== Arabidopsis thaliana NAD-ME2 (NAD-dependent malic enzyme 2, mitochondrial) ==

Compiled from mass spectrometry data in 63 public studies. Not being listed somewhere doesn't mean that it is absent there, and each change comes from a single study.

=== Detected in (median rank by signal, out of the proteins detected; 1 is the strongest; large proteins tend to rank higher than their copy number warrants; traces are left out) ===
leaf epidermis  rank 300 of 3700 (1 study)
cultured cells  rank 380 of 5100 (2 studies, 340 to 420)
leaf epidermis (Arabidopsis thaliana with Fusarium graminearum)  rank 320 of 3600 (1 study)
root  rank 900 of 5700 (6 studies, 300 to 1100)
leaf trichomes  rank 420 of 940 (1 study)
whole plant  rank 980 of 4600 (5 studies, 470 to 1700)
seedling  rank 980 of 3900 (20 studies, middle half 830 to 1300)
leaf  rank 840 of 2600 (13 studies, middle half 500 to 1000)
cell suspension culture  rank 1200 of 4800 (1 study)
rosette  rank 940 of 3100 (4 studies, 860 to 1200)
seedling (Arabidopsis thaliana with Actinacidiphila bryophytorum)  rank 1000 of 2400 (1 study)
seedling (Arabidopsis thaliana with Actinacidiphila cocklensis)  rank 1000 of 2400 (1 study)
shoot  rank 1600 of 4400 (5 studies, 310 to 3100)
mature pollen  rank 2200 of 3700 (1 study)
seed  rank 3200 of 7800 (1 study)

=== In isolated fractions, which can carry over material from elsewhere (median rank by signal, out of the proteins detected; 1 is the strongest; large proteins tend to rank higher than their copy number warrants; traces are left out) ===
hypocotyl, cytosol  rank 220 of 2900 (1 study)
cotyledon, soluble fraction  rank 510 of 1800 (1 study)
leaf apoplast, apoplastic fluid (Arabidopsis thaliana with Albugo laibachii)  rank 590 of 2000 (1 study)
chloroplasts  rank 870 of 3700 (1 study)
cell suspension culture, soluble fraction  rank 1700 of 6000 (1 study)

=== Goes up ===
rosette leaves of hydroponically grown Arabidopsis thaliana Col-0 plants; iron deficiency vs control: 1.7× (n=4)
rosette leaves of hydroponically grown Arabidopsis thaliana Col-0 plants; simultaneous copper and iron deficiency vs control: 1.7× (n=4)
leaves of 28-day-old Arabidopsis thaliana plants; pNHP1 line vs wild type: 1.8× (n=3)
leaves of 28-day-old Arabidopsis thaliana plants; pNHP2 line vs wild type: 1.9× (n=3)
3-day-old Arabidopsis thaliana seedlings; heterozygous uS10c deletion vs wild type: 1.6× (n=3)
6-day-old Arabidopsis thaliana Col-0 seedlings; lincomycin vs untreated, in Col-0: 1.6× (n=3)
6-day-old Arabidopsis thaliana gun1-102 mutant seedlings; lincomycin vs untreated, in gun1-102 mutant: 1.7× (n=3)
whole Arabidopsis thaliana plants; var1-1 mutant vs wild type, under cold stress at 12 °C: 1.7× (n=3)

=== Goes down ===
leaves of hydroponically grown Arabidopsis thaliana plants carrying dexamethasone-inducible Agrobacterium ipt (DEX:IPT); cold (5 °C, 7 days) at low light vs 20 °C at standard light, both with dexamethasone: 1.9×

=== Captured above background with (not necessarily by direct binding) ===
mitochondria from flower buds of Arabidopsis thaliana expressing the IMTACT construct; IMTACT affinity-purified vs crude mitochondrial fraction, flower buds: 2.1× (n=4)
streptavidin pull-downs of mitochondria from Arabidopsis thaliana root cell cultures; MTF BirA mitochondrial pull-down vs wild-type control pull-down: 3.5× (n=3)
mRACE affinity purifications from Arabidopsis thaliana root cultures; mRACE pull-down of MTF-labelled mitochondria vs wild-type negative control, root cultures: 3.4× (n=3)
mRACE affinity purifications from seedlings of Arabidopsis thaliana; mRACE pull-down of MTF-labelled mitochondria vs wild-type negative control, seedlings: 3× (n=4)
streptavidin pull-downs of biotinylated proteins from Arabidopsis thaliana seedlings; Turbo-FMT pull-down vs Turbo-YFP pull-down: 9.1× (n=2)